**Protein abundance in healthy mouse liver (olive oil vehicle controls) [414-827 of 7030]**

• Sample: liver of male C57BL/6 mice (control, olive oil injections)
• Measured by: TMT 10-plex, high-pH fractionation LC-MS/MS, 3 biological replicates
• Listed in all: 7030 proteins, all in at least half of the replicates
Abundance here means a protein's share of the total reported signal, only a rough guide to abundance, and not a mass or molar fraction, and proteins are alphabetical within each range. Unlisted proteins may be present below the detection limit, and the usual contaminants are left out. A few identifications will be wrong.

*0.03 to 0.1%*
• A1cf (APOBEC1 complementation factor)
• Aadat (Kynurenine/alpha-aminoadipate aminotransferase, mitochondrial)
• Abca6 (ATP-binding cassette sub-family A member 6)
• Abcb4 (Phosphatidylcholine translocator ABCB4)
• Abcc6 (ATP-binding cassette sub-family C member 6)
• Abce1 (ATP-binding cassette sub-family E member 1)
• Acacb (Acetyl-CoA carboxylase 2)
• Acad10 (Acyl-CoA dehydrogenase family member 10)
• Acad8 (Isobutyryl-CoA dehydrogenase, mitochondrial)
• Acad9 (Complex I assembly factor ACAD9, mitochondrial)
• Acadl (Long-chain specific acyl-CoA dehydrogenase, mitochondrial)
• Acadsb (Short/branched chain specific acyl-CoA dehydrogenase, mitochondrial)
• Acat2 (Acetyl-CoA acetyltransferase, cytosolic)
• Acot12 (Acetyl-coenzyme A thioesterase)
• Acsm3 (Acyl-coenzyme A synthetase ACSM3, mitochondrial)
• Acsm5 (Acyl-coenzyme A synthetase ACSM5, mitochondrial)
• Acss2 (Acetyl-coenzyme A synthetase, cytoplasmic)
• Actn1 (Alpha-actinin-1)
• Actr3 (Actin-related protein 3)
• Acy3 (N-acyl-aromatic-L-amino acid amidohydrolase (carboxylate-forming))
• Adhfe1 (Hydroxyacid-oxoacid transhydrogenase, mitochondrial)
• Afdn (Afadin)
• Afg3l2 (Mitochondrial inner membrane m-AAA protease component AFG3L2)
• Ahcyl1 (S-adenosylhomocysteine hydrolase-like protein 1)
• Ahsa1 (Activator of 90 kDa heat shock protein ATPase homolog 1)
• Aimp1 (Aminoacyl tRNA synthase complex-interacting multifunctional protein 1)
• Akr7a2 (Aflatoxin B1 aldehyde reductase member 2)
• Alcam (CD166 antigen)
• Aldh1a7 (Aldehyde dehydrogenase, cytosolic 1)
• Aldh3a2 (Aldehyde dehydrogenase family 3 member A2)
• Anp32a (Acidic leucine-rich nuclear phosphoprotein 32 family member A)
• Anpep (Aminopeptidase N)
• Anxa2 (Annexin A2)
• Anxa4 (Annexin A4)
• Anxa5 (Annexin A5)
• Aox1 (Aldehyde oxidase 1)
• Ap2a1 (AP-2 complex subunit alpha-1)
• Ap2a2 (AP-2 complex subunit alpha-2)
• Ap2m1 (AP-2 complex subunit mu)
• Ap3d1 (AP-3 complex subunit delta-1)
• Apoa1 (Apolipoprotein A-I)
• Arcn1 (Coatomer subunit delta)
• Arfgef2 (Brefeldin A-inhibited guanine nucleotide-exchange protein 2)
• Arpc2 (Actin-related protein 2/3 complex subunit 2)
• Asph (Aspartyl/asparaginyl beta-hydroxylase)
• Atl3 (Atlastin-3)
• Atp5f1c (ATP synthase F(1) complex subunit gamma, mitochondrial)
• Atp5pd (ATP synthase peripheral stalk subunit d, mitochondrial)
• Atp5pf (ATP synthase peripheral stalk subunit F6, mitochondrial)
• Atp6v0d1 (V-type proton ATPase subunit d 1)
• Atp6v1a (V-type proton ATPase catalytic subunit A)
• Bckdhb (2-oxoisovalerate dehydrogenase subunit beta, mitochondrial)
• Bdh1 (D-beta-hydroxybutyrate dehydrogenase, mitochondrial)
• Birc6 (Dual E2 ubiquitin-conjugating enzyme/E3 ubiquitin-protein ligase BIRC6)
• Blvrb (Flavin reductase (NADPH))
• Bpnt1 (3'(2'),5'-bisphosphate nucleotidase 1)
• Bzw1 (eIF5-mimic protein 2)
• C5 (Complement C5)
• C8a (Complement component C8 alpha chain)
• Ca3 (Carbonic anhydrase 3)
• Cad (Multifunctional protein CAD)
• Cap1 (Adenylyl cyclase-associated protein 1)
• Capn1 (Calpain-1 catalytic subunit)
• Caprin1 (Caprin-1)
• Cars1 (Cysteine--tRNA ligase, cytoplasmic)
• Cbs (Cystathionine beta-synthase)
• Cct6a (T-complex protein 1 subunit zeta)
• Cdc37 (Hsp90 co-chaperone Cdc37)
• Cdc42bpb (Serine/threonine-protein kinase MRCK beta)
• Cdk5rap3 (CDK5 regulatory subunit-associated protein 3)
• Ces1 (Liver carboxylesterase 1)
• Ces1c (Carboxylesterase 1C)
• Ces2c (Acylcarnitine hydrolase)
• Ces2e (Pyrethroid hydrolase Ces2e)
• Cfh (Complement factor H)
• Ckap5 (Cytoskeleton-associated protein 5)
• Clip1 (CAP-Gly domain-containing linker protein 1)
• Clpp (ATP-dependent Clp protease proteolytic subunit, mitochondrial)
• Clpx (ATP-dependent clpX-like chaperone, mitochondrial)
• Clybl (Citramalyl-CoA lyase, mitochondrial)
• Cmbl (Carboxymethylenebutenolidase homolog)
• Cnot1 (CCR4-NOT transcription complex subunit 1)
• Col14a1 (Collagen alpha-1(XIV) chain)
• Col6a1 (Collagen alpha-1(VI) chain)
• Coq8a (Atypical kinase COQ8A, mitochondrial)
• Cox4i1 (Cytochrome c oxidase subunit 4 isoform 1, mitochondrial)
• Cox6b1 (Cytochrome c oxidase subunit 6B1)
• Cp (Ceruloplasmin)
• Cs (Citrate synthase, mitochondrial)
• Csde1 (Cold shock domain-containing protein E1)
• Cse1l (Exportin-2)
• Ctsd (Cathepsin D)
• Cttn (Src substrate cortactin)
• Cul1 (Cullin-1)
• Cul4a (Cullin-4A)
• Cyb5r3 (NADH-cytochrome b5 reductase 3)
• Cycs (Cytochrome c, somatic)
• Cyp1a2 (Cytochrome P450 1A2)
• Cyp2c40 (Cytochrome P450 2C40)
• Cyp2j5 (Cytochrome P450 2J5)
• Cyp3a13 (Cytochrome P450 3A13)
• Dcxr (L-xylulose reductase)
• Ddah1 (N(G),N(G)-dimethylarginine dimethylaminohydrolase 1)
• Ddx46 (Probable ATP-dependent RNA helicase DDX46)
• Ddx5 (Probable ATP-dependent RNA helicase DDX5)
• Decr1 (2,4-dienoyl-CoA reductase [(3E)-enoyl-CoA-producing], mitochondrial)
• Decr2 (Peroxisomal 2,4-dienoyl-CoA reductase [(3E)-enoyl-CoA-producing])
• Dhcr7 (7-dehydrocholesterol reductase)
• Dhrs4 (Dehydrogenase/reductase SDR family member 4)
• Dhtkd1 (2-oxoadipate dehydrogenase complex component E1)
• Dhx15 (ATP-dependent RNA helicase DHX15)
• Dhx9 (ATP-dependent RNA helicase A)
• Diaph1 (Protein diaphanous homolog 1)
• Dlat (Dihydrolipoyllysine-residue acetyltransferase component of pyruvate dehydrogenase complex, mitochondrial)
• Dld (Dihydrolipoyl dehydrogenase, mitochondrial)
• Dnaja2 (DnaJ homolog subfamily A member 2)
• Dnaja3 (DnaJ homolog subfamily A member 3, mitochondrial)
• Dnm1l (Dynamin-1-like protein)
• Dnm2 (Dynamin-2)
• Dpp3 (Dipeptidyl peptidase 3)
• Dpysl2 (Dihydropyrimidinase-related protein 2)
• Ech1 (Delta(3,5)-Delta(2,4)-dienoyl-CoA isomerase, mitochondrial)
• Eci1 (Enoyl-CoA delta isomerase 1, mitochondrial)
• Eci2 (Enoyl-CoA delta isomerase 2)
• Ecpas (Proteasome adapter and scaffold protein ECM29)
• Eef1d (Elongation factor 1-delta)
• Eftud2 (116 kDa U5 small nuclear ribonucleoprotein component)
• Eif2s1 (Eukaryotic translation initiation factor 2 subunit 1)
• Eif2s2 (Eukaryotic translation initiation factor 2 subunit 2)
• Eif3b (Eukaryotic translation initiation factor 3 subunit B)
• Eif3d (Eukaryotic translation initiation factor 3 subunit D)
• Eif3e (Eukaryotic translation initiation factor 3 subunit E)
• Eif3l (Eukaryotic translation initiation factor 3 subunit L)
• Emc1 (ER membrane protein complex subunit 1)
• Entpd5 (Ectonucleoside triphosphate diphosphohydrolase 5)
• Epb41 (Protein 4.1)
• Epb41l2 (Band 4.1-like protein 2)
• Eps8l2 (Epidermal growth factor receptor kinase substrate 8-like protein 2)
• Erap1 (Endoplasmic reticulum aminopeptidase 1)
• Erc1 (ELKS/Rab6-interacting/CAST family member 1)
• Erp44 (Endoplasmic reticulum resident protein 44)
• Etf1 (Eukaryotic peptide chain release factor subunit 1)
• Faah (Fatty-acid amide hydrolase 1)
• Fabp5 (Fatty acid-binding protein 5)
• FAM120A (Constitutive coactivator of PPAR-gamma-like protein 1)
• Fdps (Farnesyl pyrophosphate synthase)
• Fermt2 (Fermitin family homolog 2)
• Fgg (Fibrinogen gamma chain)
• Fggy (FGGY carbohydrate kinase domain-containing protein)
• Fkbp3 (Peptidyl-prolyl cis-trans isomerase FKBP3)
• Fkbp4 (Peptidyl-prolyl cis-trans isomerase FKBP4)
• Flii (Protein flightless-1 homolog)
• Fmo1 (Flavin-containing monooxygenase 1)
• Fndc3a (Fibronectin type-III domain-containing protein 3A)
• Galm (Galactose mutarotase)
• Gamt (Guanidinoacetate N-methyltransferase)
• Gars1 (Glycine--tRNA ligase)
• Gart (Trifunctional purine biosynthetic protein adenosine-3)
• Gbe1 (1,4-alpha-glucan-branching enzyme)
• Gc (Vitamin D-binding protein)
• Gcat (2-amino-3-ketobutyrate coenzyme A ligase, mitochondrial)
• Gckr (Glucokinase regulatory protein)
• Gclc (Glutamate--cysteine ligase catalytic subunit)
• Gcsh (Glycine cleavage system H protein, mitochondrial)
• Gdi1 (Rab GDP dissociation inhibitor alpha)
• Gfm1 (Elongation factor G, mitochondrial)
• Glg1 (Golgi apparatus protein 1)
• Gls2 (Glutaminase liver isoform, mitochondrial)
• Gne (Bifunctional UDP-N-acetylglucosamine 2-epimerase/N-acetylmannosamine kinase)
• Gnpnat1 (Glucosamine 6-phosphate N-acetyltransferase)
• Gpam (Glycerol-3-phosphate acyltransferase 1, mitochondrial)
• Gphn (Gephyrin)
• Gpi (Glucose-6-phosphate isomerase)
• Grhpr (Glyoxylate reductase/hydroxypyruvate reductase)
• Gss (Glutathione synthetase)
• Gstk1 (Glutathione S-transferase kappa 1)
• Gstm1 (Glutathione S-transferase Mu 1)
• Gstm2 (Glutathione S-transferase Mu 2)
• Gsto1 (Glutathione S-transferase omega-1)
• Gvin1 (Interferon-induced very large GTPase 1)
• H2bc12/H2bc7/Hist1h2bp/… (Histone H2B type 1-K)
• H3-3a/H3-5 (Histone H3.3)
• H4c1 (Histone H4)
• Hadhb (Trifunctional enzyme subunit beta, mitochondrial)
• Hagh (Hydroxyacylglutathione hydrolase, mitochondrial)
• Hars1 (Histidine--tRNA ligase, cytoplasmic)
• Hba (Hemoglobin subunit alpha)
• Hdgf (Hepatoma-derived growth factor)
• Helz2 (3'-5' exoribonuclease HELZ2)
• Hibadh (3-hydroxyisobutyrate dehydrogenase, mitochondrial)
• Hip1r (Huntingtin-interacting protein 1-related protein)
• Hmgn5 (High mobility group nucleosome-binding domain-containing protein 5)
• Hnrnpa3 (Heterogeneous nuclear ribonucleoprotein A3)
• Hnrnpab (Heterogeneous nuclear ribonucleoprotein A/B)
• Hnrnpd (Heterogeneous nuclear ribonucleoprotein D0)
• Hnrnpm (Heterogeneous nuclear ribonucleoprotein M)
• Hoga1 (4-hydroxy-2-oxoglutarate aldolase, mitochondrial)
• Hp (Haptoglobin)
• Hpx (Hemopexin)
• Hsd17b2 (Estradiol 17-beta-dehydrogenase 2)
• Hsdl2 (Hydroxysteroid dehydrogenase-like protein 2)
• Hspa1b/Hspa1a (Heat shock 70 kDa protein 1B)
• Hspa4l (Heat shock 70 kDa protein 4L)
• Hykk (Hydroxylysine kinase)
• Iars2 (Isoleucine--tRNA ligase, mitochondrial)
• Idh3a (Isocitrate dehydrogenase [NAD] subunit alpha, mitochondrial)
• Igf2r (Cation-independent mannose-6-phosphate receptor)
• Iigp1 (Interferon-inducible GTPase 1)
• Ipo5 (Importin-5)
• Iqgap1 (Ras GTPase-activating-like protein IQGAP1)
• Itga1 (Integrin alpha-1)
• Itpr2 (Inositol 1,4,5-trisphosphate-gated calcium channel ITPR2)
• Khsrp (Far upstream element-binding protein 2)
• Kif5b (Kinesin-1 heavy chain)
• Kpnb1 (Importin subunit beta-1)
• Kynu (Kynureninase)
• Lactb (Serine beta-lactamase-like protein LACTB, mitochondrial)
• Lcp1 (Plastin-2)
• Ldhd (Probable D-lactate dehydrogenase, mitochondrial)
• Lgals9 (Galectin-9)
• Lima1 (LIM domain and actin-binding protein 1)
• Lmna (Prelamin-A/C)
• Lmnb1 (Lamin-B1)
• Lonp2 (Lon protease homolog 2, peroxisomal)
• Manf (Mesencephalic astrocyte-derived neurotrophic factor)
• Mars1 (Methionine--tRNA ligase, cytoplasmic)
• Mdh1 (Malate dehydrogenase, cytoplasmic)
• Mia2 (Melanoma inhibitory activity protein 2)
• Mlycd (Malonyl-CoA decarboxylase, mitochondrial)
• Msra (Mitochondrial peptide methionine sulfoxide reductase)
• Mtarc2 (Mitochondrial amidoxime reducing component 2)
• Mtco2 (Cytochrome c oxidase subunit 2)
• Mtus1 (Microtubule-associated tumor suppressor 1 homolog)
• Mup20 (Major urinary protein 20)
• Mybbp1a (Myb-binding protein 1A)
• Myh1 (Myosin-1)
• Myh11 (Myosin-11)
• Myh14 (Myosin-14)
• Mylk (Myosin light chain kinase, smooth muscle)
• Myo1c (Unconventional myosin-Ic)
• Myo6 (Unconventional myosin-VI)
• Naa15 (N-alpha-acetyltransferase 15, NatA auxiliary subunit)
• Nampt (Nicotinamide phosphoribosyltransferase)
• Naprt (Nicotinate phosphoribosyltransferase)
• Nckap1 (Nck-associated protein 1)
• Ndufa10 (NADH dehydrogenase [ubiquinone] 1 alpha subcomplex subunit 10, mitochondrial)
• Ndufb10 (NADH dehydrogenase [ubiquinone] 1 beta subcomplex subunit 10)
• Ndufb8 (NADH dehydrogenase [ubiquinone] 1 beta subcomplex subunit 8, mitochondrial)
• Nedd4 (E3 ubiquitin-protein ligase NEDD4)
• Nherf1 (Na(+)/H(+) exchange regulatory cofactor NHE-RF1)
• Nit1 (Deaminated glutathione amidase)
• Nit2 (Omega-amidase NIT2)
• Nmt1 (Glycylpeptide N-tetradecanoyltransferase 1)
• Nnt (NAD(P) transhydrogenase, mitochondrial)
• Nomo1 (BOS complex subunit NOMO1)
• Nono (Non-POU domain-containing octamer-binding protein)
• Npepps (Puromycin-sensitive aminopeptidase)
• Nploc4 (Nuclear protein localization protein 4 homolog)
• Nucb1 (Nucleobindin-1)
• Nudt12 (NAD-capped RNA hydrolase NUDT12)
• Oat (Ornithine aminotransferase, mitochondrial)
• Ola1 (Obg-like ATPase 1)
• Pacsin2 (Protein kinase C and casein kinase substrate in neurons protein 2)
• Paics (Bifunctional phosphoribosylaminoimidazole carboxylase/phosphoribosylaminoimidazole succinocarboxamide synthetase)
• Papss2 (Bifunctional 3'-phosphoadenosine 5'-phosphosulfate synthase 2)
• Park7 (Parkinson disease protein 7 homolog)
• Pbld2 (Phenazine biosynthesis-like domain-containing protein 2)
• Pcyt2 (Ethanolamine-phosphate cytidylyltransferase)
• Pdha1 (Pyruvate dehydrogenase E1 component subunit alpha, somatic form, mitochondrial)
• Pdhb (Pyruvate dehydrogenase E1 component subunit beta, mitochondrial)
• Pfkfb1 (6-phosphofructo-2-kinase/fructose-2,6-bisphosphatase 1)
• Pgam1 (Phosphoglycerate mutase 1)
• Pgd (6-phosphogluconate dehydrogenase, decarboxylating)
• Pgrmc1 (Membrane-associated progesterone receptor component 1)
• Phb1 (Prohibitin 1)
• Phb2 (Prohibitin-2)
• Phyh (Phytanoyl-CoA dioxygenase, peroxisomal)
• Pi4ka (Phosphatidylinositol 4-kinase alpha)
• Pitrm1 (Presequence protease, mitochondrial)
• Pkm (Pyruvate kinase PKM)
• Plg (Plasminogen)
• Plpbp (Pyridoxal phosphate homeostasis protein)
• Plxnb2 (Plexin-B2)
• Pmpca (Mitochondrial-processing peptidase subunit alpha)
• Pnpt1 (Polyribonucleotide nucleotidyltransferase 1, mitochondrial)
• Ppa2 (Inorganic pyrophosphatase 2, mitochondrial)
• Ppib (Peptidyl-prolyl cis-trans isomerase B)
• Ppid (Peptidyl-prolyl cis-trans isomerase D)
• Ppp2r1a (Serine/threonine-protein phosphatase 2A 65 kDa regulatory subunit A alpha isoform)
• Prdx3 (Thioredoxin-dependent peroxide reductase, mitochondrial)
• Prdx5 (Peroxiredoxin-5, mitochondrial)
• Prkar2a (cAMP-dependent protein kinase type II-alpha regulatory subunit)
• Prkcsh (Glucosidase 2 subunit beta)
• Prodh2 (Hydroxyproline dehydrogenase)
• Prrc2c (Protein PRRC2C)
• Psma1 (Proteasome subunit alpha type-1)
• Psma3 (Proteasome subunit alpha type-3)
• Psma4 (Proteasome subunit alpha type-4)
• Psmc3 (26S proteasome regulatory subunit 6A)
• Psmc5 (26S proteasome regulatory subunit 8)
• Psmd11 (26S proteasome non-ATPase regulatory subunit 11)
• Psmd13 (26S proteasome non-ATPase regulatory subunit 13)
• Psmd4 (26S proteasome non-ATPase regulatory subunit 4)
• Psmd6 (26S proteasome non-ATPase regulatory subunit 6)
• Psme1 (Proteasome activator complex subunit 1)
• Ptges2 (Prostaglandin E synthase 2)
• Ptma (Prothymosin alpha)
• Puf60 (Poly(U)-binding-splicing factor PUF60)
• Q91V76 (Ester hydrolase C11orf54 homolog)
• Rab11b (Ras-related protein Rab-11B)
• Rab14 (Ras-related protein Rab-14)
• Rab7a (Ras-related protein Rab-7a)
• Rack1 (Small ribosomal subunit protein RACK1)
• Rai14 (Ankycorbin)
• Rars1 (Arginine--tRNA ligase, cytoplasmic)
• Retsat (All-trans-retinol 13,14-reductase)
• Rida (2-iminobutanoate/2-iminopropanoate deaminase)
• Rigi (Antiviral innate immune response receptor RIG-I)
• Rmdn1 (Regulator of microtubule dynamics protein 1)
• Rmdn2 (Regulator of microtubule dynamics protein 2)
• Rmdn3 (Regulator of microtubule dynamics protein 3)
• Rnpep (Aminopeptidase B)
• Rock1 (Rho-associated protein kinase 1)
• Rpl11 (Large ribosomal subunit protein uL5)
• Rpl12 (Large ribosomal subunit protein uL11)
• Rpl14 (Large ribosomal subunit protein eL14)
• Rpl18 (Large ribosomal subunit protein eL18)
• Rpl21 (Large ribosomal subunit protein eL21)
• Rpl23 (Large ribosomal subunit protein uL14)
• Rpl24 (Large ribosomal subunit protein eL24)
• Rpl30 (Large ribosomal subunit protein eL30)
• Rpl35a (Large ribosomal subunit protein eL33)
• Rpl5 (Large ribosomal subunit protein uL18)
• Rpl6 (Large ribosomal subunit protein eL6)
• Rpl8 (Large ribosomal subunit protein uL2)
• Rplp0 (Large ribosomal subunit protein uL10)
• Rpn2 (Dolichyl-diphosphooligosaccharide--protein glycosyltransferase subunit 2)
• Rps12 (Small ribosomal subunit protein eS12)
• Rps16 (Small ribosomal subunit protein uS9)
• Rps19 (Small ribosomal subunit protein eS19)
• Rps4x (Small ribosomal subunit protein eS4)
• Rps5 (Small ribosomal subunit protein uS7)
• Rps6 (Small ribosomal subunit protein eS6)
• Rpsa (Small ribosomal subunit protein uS2)
• Rtcb (RNA-splicing ligase RtcB homolog)
• Sacm1l (Phosphatidylinositol-3-phosphatase SAC1)
• Samhd1 (Deoxynucleoside triphosphate triphosphohydrolase SAMHD1)
• Samm50 (Sorting and assembly machinery component 50 homolog)
• Scpep1 (Retinoid-inducible serine carboxypeptidase)
• Sdhb (Succinate dehydrogenase [ubiquinone] iron-sulfur subunit, mitochondrial)
• Sec14l4 (SEC14-like protein 4)
• Sec24a (Protein transport protein Sec24A)
• Sec31a (Protein transport protein Sec31A)
• Sec63 (Translocation protein SEC63 homolog)
• Selenbp1 (Methanethiol oxidase)
• Sepsecs (O-phosphoseryl-tRNA(Sec) selenium transferase)
• Serpina1d (Alpha-1-antitrypsin 1-4)
• Serpinc1 (Antithrombin-III)
• Set (Protein SET)
• Sf3b1 (Splicing factor 3B subunit 1)
• Sf3b3 (Splicing factor 3B subunit 3)
• Sfpq (Splicing factor, proline- and glutamine-rich)
• Slc25a10 (Mitochondrial dicarboxylate carrier)
• Slc25a3 (Solute carrier family 25 member 3)
• Slco1b2 (Solute carrier organic anion transporter family member 1B2)
• Smc3 (Structural maintenance of chromosomes protein 3)
• Snx5 (Sorting nexin-5)
• Sod2 (Superoxide dismutase [Mn], mitochondrial)
• Spr (Sepiapterin reductase)
• Sqor (Sulfide:quinone oxidoreductase, mitochondrial)
• Srp54 (Signal recognition particle subunit SRP54)
• Srp68 (Signal recognition particle subunit SRP68)
• Srpra (Signal recognition particle receptor subunit alpha)
• Srsf1 (Serine/arginine-rich splicing factor 1)
• Ssb (Lupus La protein homolog)
• St13 (Hsc70-interacting protein)
• Sult1a1 (Sulfotransferase 1A1)
• Sult1d1 (Sulfotransferase 1 family member D1)
• Syncrip (Heterogeneous nuclear ribonucleoprotein Q)
• Tcp1 (T-complex protein 1 subunit alpha)
• Tdo2 (Tryptophan 2,3-dioxygenase)
• Tecr (Very-long-chain enoyl-CoA reductase)
• Tfam (Transcription factor A, mitochondrial)
• Thnsl2 (Threonine synthase-like 2)
• Thrap3 (Thyroid hormone receptor-associated protein 3)
• Tmed10 (Transmembrane emp24 domain-containing protein 10)
• Tmt1b (Thiol S-methyltransferase TMT1B)
• Top1 (DNA topoisomerase 1)
• Top2b (DNA topoisomerase 2-beta)
• Tpt1 (Translationally-controlled tumor protein)
• Tst (Thiosulfate sulfurtransferase)
• Ttc39c (Tetratricopeptide repeat protein 39C)
• Ttpa (Alpha-tocopherol transfer protein)
• Tubb4b (Tubulin beta-4B chain)
• Txndc5 (Thioredoxin domain-containing protein 5)
• Ube2n (Ubiquitin-conjugating enzyme E2 N)
• Ufl1 (E3 UFM1-protein ligase 1)
• Ugt1a6 (UDP-glucuronosyltransferase 1A6)
• Ugt3a2 (UDP-glucuronosyltransferase 3A2)
• Uox (Uricase)
• Upf1 (Regulator of nonsense transcripts 1)
• Uqcrfs1 (Cytochrome b-c1 complex subunit Rieske, mitochondrial)
• Usp14 (Ubiquitin carboxyl-terminal hydrolase 14)
• Usp15 (Ubiquitin carboxyl-terminal hydrolase 15)
• Usp24 (Ubiquitin carboxyl-terminal hydrolase 24)
• Usp47 (Ubiquitin carboxyl-terminal hydrolase 47)
• Usp5 (Ubiquitin carboxyl-terminal hydrolase 5)
• Vac14 (Protein VAC14 homolog)
• Vdac2 (Non-selective voltage-gated ion channel VDAC2)
• Vps35 (Vacuolar protein sorting-associated protein 35)
• Wdr1 (WD repeat-containing protein 1)
• Xylb (Xylulose kinase)
• Yars1 (Tyrosine--tRNA ligase, cytoplasmic)
• Ywhaz (14-3-3 protein zeta/delta)